# Proteins of urinary extracellular vesicles from healthy adult humans (rows 1–191 of 958)

Extracellular vesicles were isolated from morning urine of healthy adult volunteers with average diets, sampled repeatedly over about ten days. Vesicles were pelleted by ultracentrifugation after a 10,000 x g spin to remove larger debris, lysed, separated briefly on a gel and digested for mass spectrometry. Urinary vesicles are shed by cells lining the whole urinary tract, from glomerular podocytes through the tubules to the bladder, so their contents are studied as a non-invasive window on the kidney.

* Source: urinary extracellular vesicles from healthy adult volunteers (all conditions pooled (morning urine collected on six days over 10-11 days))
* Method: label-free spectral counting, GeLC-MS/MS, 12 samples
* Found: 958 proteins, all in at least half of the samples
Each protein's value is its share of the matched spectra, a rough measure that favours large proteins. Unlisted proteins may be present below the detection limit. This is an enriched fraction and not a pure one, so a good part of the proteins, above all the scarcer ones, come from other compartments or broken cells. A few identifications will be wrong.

gene	protein name	abundance (%)	usual location
UMOD	Uromodulin	5.6	apical cell membrane and basolateral cell membrane
ANPEP	Aminopeptidase N	3.3	cell membrane
E9PDK5	Annexin	1.7	
B4E335	Actin, cytoplasmic 1, N-terminally processed	1.3	
PDCD6IP	Programmed cell death 6-interacting protein	1.2	cytoplasm and cytosol
Q9NXI0	G-protein-coupled receptor family C group 5 member C	1	
GPRC5C	G-protein coupled receptor family C group 5 member C	1	cell membrane and cytoplasmic vesicle membrane
MSN	Moesin	1	cell membrane and cytoplasm
MME	Neprilysin	0.91	cell membrane
PODXL	Podocalyxin	0.89	apical cell membrane and cell projection
EZR	Ezrin	0.82	apical cell membrane and cell projection
ANXA2	Annexin A2	0.8	secreted and extracellular space
ATP1A1	Sodium/potassium-transporting ATPase subunit alpha-1	0.71	cell membrane and basolateral cell membrane
IST1	IST1 homolog	0.69	cytoplasmic vesicle and cytoplasm
APOD	Apolipoprotein D	0.69	secreted
DPP4	Dipeptidyl peptidase 4	0.69	secreted and cell membrane
GGT1	Glutathione hydrolase 1 proenzyme	0.68	cell membrane
LDHB	L-lactate dehydrogenase B chain	0.66	cytoplasm and mitochondrion
RDX	Radixin	0.62	cell membrane and cytoplasm
HSPA8	Heat shock cognate 71 kDa protein	0.6	cytoplasm and melanosome
B3KQS1	cDNA PSEC0102 fis, clone NT2RP2003127, highly similar to Prominin-1	0.58	
ANXA4	Annexin A4	0.58	zymogen granule membrane
DPEP1	Dipeptidase 1	0.56	apical cell membrane and cell projection
LGALS3BP	Galectin-3-binding protein	0.55	secreted and extracellular space
PGK1	Phosphoglycerate kinase 1	0.54	cytoplasm and cytosol
TPI1	Triosephosphate isomerase	0.53	cytoplasm
SDCBP	Syntenin-1	0.53	cell junction and focal adhesion
SERPINA5	Plasma serine protease inhibitor	0.52	secreted and extracellular space
IGHA1	Immunoglobulin heavy constant alpha 1	0.5	secreted and cell membrane
YWHAZ	14-3-3 protein zeta/delta	0.5	cytoplasm and melanosome
CUBN	Cubilin	0.49	apical cell membrane and cell membrane
EHD4	EH domain-containing protein 4	0.46	early endosome membrane and recycling endosome membrane
RAB5C	Ras-related protein Rab-5C	0.45	cell membrane and early endosome membrane
STOM	Stomatin	0.44	cell membrane and cytoplasm
ANXA5	Annexin A5	0.44	
EPS8	Epidermal growth factor receptor kinase substrate 8	0.44	cytoplasm and cell cortex
CR1	Complement receptor type 1	0.42	
MYO1C	Unconventional myosin-Ic	0.42	cytoplasm and nucleus
BROX	BRO1 domain-containing protein BROX	0.39	nucleus
NHERF1	Na(+)/H(+) exchange regulatory cofactor NHE-RF1	0.38	cytoplasm and apical cell membrane
GNAI3	Guanine nucleotide-binding protein G(i) subunit alpha-3	0.38	cytoplasm and cell membrane
P08107	Heat shock 70 kDa protein 1A/1B	0.37	
ANXA1	Annexin A1	0.37	nucleus and cytoplasm
CHMP2A	Charged multivesicular body protein 2a	0.37	late endosome membrane and nucleus
PTPRJ	Receptor-type tyrosine-protein phosphatase eta	0.37	cell membrane and cell projection
YWHAE	14-3-3 protein epsilon	0.36	nucleus and cytoplasm
VPS4B	Vacuolar protein sorting-associated protein 4B	0.36	late endosome membrane
ABCB1	ATP-binding cassette, sub-family B (MDR/TAP), member 1	0.34	
CHMP5	Charged multivesicular body protein 5	0.34	cytoplasm and cytosol
LDHA	L-lactate dehydrogenase A chain	0.34	cytoplasm
CA2	Carbonic anhydrase 2	0.33	cytoplasm and cell membrane
A6NN80	Annexin	0.32	
ANXA6	Annexin A6	0.32	cytoplasm and melanosome
GNAI2	Guanine nucleotide-binding protein G(i) subunit alpha-2	0.32	cytoplasm and cytoskeleton
B4DHY4	Annexin	0.32	
VAT1	Synaptic vesicle membrane protein VAT-1 homolog	0.32	cytoplasm and mitochondrion
HSPA1L	Heat shock 70 kDa protein 1-like	0.32	
ENO1	Alpha-enolase	0.32	cytoplasm and cell membrane
Q7Z5C0	Glycoprotein receptor gp330/megalin	0.31	
BCAM	Basal cell adhesion molecule	0.31	cell membrane
VPS4A	Vacuolar protein sorting-associated protein 4A	0.31	late endosome membrane and midbody
ACTN4	Alpha-actinin-4	0.31	nucleus and cytoplasm
ALDOB	Fructose-bisphosphate aldolase B	0.31	cytoplasm and cytosol
GGT2P	Inactive glutathione hydrolase 2	0.31	cytoplasm and perinuclear region
TSG101	Tumor susceptibility gene 101 protein	0.31	cytoplasm and early endosome membrane
EHD1	EH domain-containing protein 1	0.3	recycling endosome membrane and early endosome membrane
IDH1	Isocitrate dehydrogenase [NADP] cytoplasmic	0.3	cytoplasm and cytosol
BAIAP2	BAR/IMD domain-containing adapter protein 2	0.3	cytoplasm and membrane
EGF	Pro-epidermal growth factor	0.29	membrane
ENPEP	Glutamyl aminopeptidase	0.29	cell membrane
XPNPEP2	Xaa-Pro aminopeptidase 2	0.28	cell membrane
PARK7	Parkinson disease protein 7	0.27	cell membrane and cytoplasm
RAC1	Ras-related C3 botulinum toxin substrate 1	0.27	cell membrane and melanosome
CDC42	Cell division control protein 42 homolog	0.26	cell membrane and cytoplasm
IQGAP1	Ras GTPase-activating-like protein IQGAP1	0.26	cell membrane and nucleus
AHNAK	Neuroblast differentiation-associated protein AHNAK	0.26	nucleus
Q8NHT3	Fructose-bisphosphate aldolase	0.25	
CPNE3	Copine-3	0.25	nucleus and cytoplasm
ATP6V1B1	V-type proton ATPase subunit B, kidney isoform	0.25	apical cell membrane and basolateral cell membrane
MGAM	Maltase-glucoamylase	0.25	apical cell membrane
RHOA	Transforming protein RhoA	0.24	cell membrane and cytoplasm
CLIC1	Chloride intracellular channel protein 1	0.24	nucleus and cytoplasm
EPS8L2	Epidermal growth factor receptor kinase substrate 8-like protein 2	0.24	cytoplasm and cell projection
SLC12A3	Solute carrier family 12 member 3	0.23	cell membrane and apical cell membrane
ACE	Angiotensin-converting enzyme	0.23	cell membrane and cytoplasm
VCL	Vinculin	0.23	cell membrane and cell junction
PROM2	Prominin-2	0.23	apical cell membrane and basolateral cell membrane
PDZK1	Na(+)/H(+) exchange regulatory cofactor NHE-RF3	0.23	membrane and cell membrane
RAB11B	Ras-related protein Rab-11B	0.23	recycling endosome membrane and cytoplasmic vesicle
GNB1	Guanine nucleotide-binding protein G(I)/G(S)/G(T) subunit beta-1	0.22	
CHMP4B	Charged multivesicular body protein 4b	0.22	cytoplasm and cytosol
ANXA3	Annexin A3	0.22	
GDI2	Rab GDP dissociation inhibitor beta	0.21	cytoplasm and membrane
CNDP2	Cytosolic non-specific dipeptidase	0.21	cytoplasm
UBA1	Ubiquitin-like modifier-activating enzyme 1	0.21	cytoplasm and mitochondrion
IGHM	Immunoglobulin heavy constant mu	0.2	secreted and cell membrane
GNAI1	Guanine nucleotide-binding protein G(i) subunit alpha-1	0.2	nucleus and cytoplasm
CHMP2B	Charged multivesicular body protein 2b	0.2	
RAC3	Ras-related C3 botulinum toxin substrate 3	0.2	cytoplasm and endomembrane system
KRT1	Keratin, type II cytoskeletal 1	0.2	cell membrane and cytoplasm
PKM	Pyruvate kinase PKM	0.2	cytoplasm and nucleus
GNB2	Guanine nucleotide-binding protein G(I)/G(S)/G(T) subunit beta-2	0.19	cytoplasm and perinuclear region
SLC36A2	Proton-coupled amino acid transporter 2	0.19	cell membrane and endoplasmic reticulum
MUC1	Mucin-1	0.19	apical cell membrane and secreted
CAPN7	Calpain-7	0.19	nucleus
MYO1D	Unconventional myosin-Id	0.19	cytoplasm and perikaryon
NAPSA	Napsin-A	0.19	secreted
B4DPP0	CD9 antigen	0.19	
SLC12A1	Solute carrier family 12 member 1	0.19	apical cell membrane
MYH9	Myosin-9	0.19	cytoplasm and cytoskeleton
RHOC	Rho-related GTP-binding protein RhoC	0.19	cell membrane and cleavage furrow
SELENBP1	Methanethiol oxidase	0.19	nucleus and cytoplasm
MVB12A	Multivesicular body subunit 12A	0.19	cytoplasm and nucleus
RAB7A	Ras-related protein Rab-7a	0.18	cytoplasmic vesicle and phagosome membrane
HPGD	15-hydroxyprostaglandin dehydrogenase [NAD(+)]	0.18	cytoplasm
CALB1	Calbindin	0.18	
HEL-S-95	Serine/threonine kinase 24 (STE20 homolog, yeast)	0.18	
IGK@	IGK@ protein	0.18	
MASP2	Mannan-binding lectin serine protease 2	0.18	secreted
A8K2L6	Annexin	0.17	
PPIA	Peptidyl-prolyl cis-trans isomerase A	0.17	cytoplasm and secreted
ATP1A4	Sodium/potassium-transporting ATPase subunit alpha-4	0.17	cell membrane
ALDOA	Fructose-bisphosphate aldolase A	0.17	cytoplasm and myofibril
PIGR	Polymeric immunoglobulin receptor	0.17	cell membrane and secreted
AHCY	Adenosylhomocysteinase	0.17	cytoplasm and melanosome
ATP6V1A	V-type proton ATPase catalytic subunit A	0.17	cytoplasm and cytosol
ATP12A	Potassium-transporting ATPase alpha chain 2	0.17	apical cell membrane
CLU	Clusterin	0.17	secreted and cytoplasm
UEVLD	Ubiquitin-conjugating enzyme E2 variant 3	0.17	
KIF12	Kinesin-like protein KIF12	0.17	cytoplasm and cytoskeleton
TUBB4B	Tubulin beta-4B chain	0.16	cytoplasm and cytoskeleton
AP2A2	AP-2 complex subunit alpha-2	0.16	cell membrane and membrane
GDI1	Rab GDP dissociation inhibitor alpha	0.16	cytoplasm and Golgi
SLC2A5	Solute carrier family 2, facilitated glucose transporter member 5	0.16	apical cell membrane and cell membrane
JCHAIN	Immunoglobulin J chain	0.16	secreted
IGL@	IGL@ protein	0.16	
ATP6V1B2	V-type proton ATPase subunit B, brain isoform	0.16	apical cell membrane and melanosome
RAP1A	Ras-related protein Rap-1A	0.16	cell membrane and cytoplasm
NPHS2	Podocin	0.16	cell membrane and endoplasmic reticulum
SERPINA1	Alpha-1-antitrypsin	0.16	secreted and endoplasmic reticulum
GAPDH	Glyceraldehyde-3-phosphate dehydrogenase	0.16	cytoplasm and cytosol
RAB14	Ras-related protein Rab-14	0.16	recycling endosome and early endosome membrane
CACNA2D1	Voltage-dependent calcium channel subunit alpha-2/delta-1	0.16	membrane and cell membrane
VPS36	Vacuolar protein-sorting-associated protein 36	0.16	cytoplasm and endosome
CHMP1B	Charged multivesicular body protein 1b	0.16	cytoplasm and cytosol
TUBB3	Tubulin beta-3 chain	0.16	cytoplasm and cytoskeleton
CEACAM5	Cell adhesion molecule CEACAM5	0.15	cell membrane and apical cell membrane
PFN1	Profilin-1	0.15	cytoplasm and cytoskeleton
PTPN13	Tyrosine-protein phosphatase non-receptor type 13	0.15	cytoplasm and cytoskeleton
ACY1	Aminoacylase-1	0.15	cytoplasm
SRI	Sorcin	0.15	cytoplasm and sarcoplasmic reticulum membrane
PEBP1	Phosphatidylethanolamine-binding protein 1	0.15	cytoplasm
HSPA5	Endoplasmic reticulum chaperone BiP	0.15	endoplasmic reticulum and melanosome
POTEKP	Putative beta-actin-like protein 3	0.15	cytoplasm and cytoskeleton
ALDH9A1	4-trimethylaminobutyraldehyde dehydrogenase	0.15	cytoplasm and cytosol
RAP1B	Ras-related protein Rap-1b	0.15	cell membrane and cytoplasm
TUBB	Tubulin beta chain	0.15	cytoplasm and cytoskeleton
PRDX6	Peroxiredoxin-6	0.15	cytoplasm and lysosome
ANKFY1	Rabankyrin-5	0.15	cytoplasm and endosome membrane
CAPG	Macrophage-capping protein	0.15	nucleus and cytoplasm
SLC5A2	Sodium/glucose cotransporter 2	0.15	apical cell membrane
ALDOC	Fructose-bisphosphate aldolase C	0.14	
C11orf54	Ester hydrolase C11orf54	0.14	nucleus and cytoplasm
ACTBL2	Beta-actin-like protein 2	0.14	cytoplasm and cytoskeleton
PDCD10	Programmed cell death protein 10	0.14	cytoplasm and Golgi
ALB	Albumin	0.14	secreted
Q7Z4X0	MO25-like protein	0.14	
VTA1	Vacuolar protein sorting-associated protein VTA1 homolog	0.14	cytoplasm and endosome membrane
EVPL	Envoplakin	0.14	cell junction and desmosome
CAND1	Cullin-associated NEDD8-dissociated protein 1	0.14	cytoplasm and nucleus
UPK2	Uroplakin-2	0.13	cell membrane
GSTP1	Glutathione S-transferase P	0.13	cytoplasm and mitochondrion
FCGBP	IgGFc-binding protein	0.13	secreted
MUC5B	Mucin-5B	0.13	secreted
MDH1	Malate dehydrogenase, cytoplasmic	0.13	cytoplasm and cytosol
PPP1R21	Protein phosphatase 1 regulatory subunit 21	0.13	early endosome
CNP	2',3'-cyclic-nucleotide 3'-phosphodiesterase	0.13	membrane and melanosome
BHMT	Betaine--homocysteine S-methyltransferase 1	0.13	cytoplasm and cytosol
CKB	Creatine kinase B-type	0.13	cytoplasm and cytosol
E9PEW4	Calcium-binding protein 39-like	0.12	
YWHAQ	14-3-3 protein theta	0.12	cytoplasm
IGHA2	Immunoglobulin heavy constant alpha 2	0.12	secreted and cell membrane
PTGR1	Prostaglandin reductase 1	0.12	cytoplasm
UPK1A	Uroplakin-1a	0.12	membrane
ARHGAP18	Rho GTPase-activating protein 18	0.12	cytoplasm
PLCD1	1-phosphatidylinositol 4,5-bisphosphate phosphodiesterase delta-1	0.12	
HSPB1	Heat shock protein beta-1	0.12	cytoplasm and nucleus
TUBA1B	Tubulin alpha-1B chain	0.12	cytoplasm and cytoskeleton
RAB5A	Ras-related protein Rab-5A	0.12	cell membrane and early endosome membrane
RIDA	2-iminobutanoate/2-iminopropanoate deaminase	0.12	cytoplasm and nucleus
MST4	Serine/threonine protein kinase MST4	0.12	

Uromodulin, which kidney tubules secrete into urine and which forms polymers that sediment with vesicles during ultracentrifugation, is the most prominent protein, so part of it is probably not vesicle-bound. Brush-border enzymes of the proximal tubule (aminopeptidase N, neprilysin, dipeptidyl peptidase 4, gamma-glutamyl transferase, dipeptidase 1) and the podocyte marker podocalyxin rank highly, reflecting the nephron segments that shed the vesicles. Proteins of the ESCRT machinery of vesicle formation, including ALIX (PDCD6IP), syntenin-1, IST1, CHMP2A and VPS4B, are also prominent, as expected for exosome-like vesicles. Values are shares of total spectral counts, not absolute amounts, and the twelve replicates are repeated samplings from only two individuals.